PSME1, Uncharacterized protein in Cavia porcellus [A0A286XCQ3]

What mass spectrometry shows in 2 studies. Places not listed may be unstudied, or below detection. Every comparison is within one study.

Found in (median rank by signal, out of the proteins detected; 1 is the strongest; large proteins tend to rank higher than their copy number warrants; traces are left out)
choroid — no. 460 of 6700 (1 study)
cochlea — no. 380 of 1300 (1 study)
sclera — no. 880 of 6100 (1 study)
retina — no. 980 of 6600 (1 study)